**Zymomonas mobilis ZMO2017 Capsule biosynthesis phosphatase**

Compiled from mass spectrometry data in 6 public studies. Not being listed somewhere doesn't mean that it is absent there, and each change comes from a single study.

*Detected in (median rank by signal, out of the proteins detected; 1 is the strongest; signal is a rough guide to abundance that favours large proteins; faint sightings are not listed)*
* cultured cells: #500 of 1500 (6 studies, 420 to 860)

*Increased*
* 50% hydrolysate vs minimal medium — Zymomonas mobilis ZM4 cultures grown anaerobically — 1.8-fold (n=3)

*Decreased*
* cellobiose-adapted growth vs glucose growth — cell pellets of Zymomonas mobilis ZM4 expressing Caulobacter crescentus glycosyl hydrolase GH3 — 2.3-fold (n=3)
* cellobiose-adapted growth vs glucose growth — extracellular fraction (culture supernatant) of Zymomonas mobilis ZM4 expressing Caulobacter crescentus glycosyl hydrolase GH3 — 2-fold (n=3)
* sucrose-adapted growth vs glucose growth — extracellular fraction (culture supernatant) of Zymomonas mobilis ZM4 expressing Caulobacter crescentus glycosyl hydrolase GH3 — 1.7-fold (n=3)
* aerobic vs anaerobic growth, rich medium, stationary phase — Zymomonas mobilis ZM4 cells grown in rich medium with glucose — 1.8-fold (n=3)
* 0.8 M ethanol vs untreated minimal medium — Zymomonas mobilis ZM4 cultures grown anaerobically — 1.5-fold (n=3)
* 0.1 M isobutanol vs untreated minimal medium — Zymomonas mobilis ZM4 cultures grown anaerobically — 1.5-fold (n=4)
* 0.15 M isobutanol vs untreated minimal medium — Zymomonas mobilis ZM4 cultures grown anaerobically — 1.9-fold (n=4)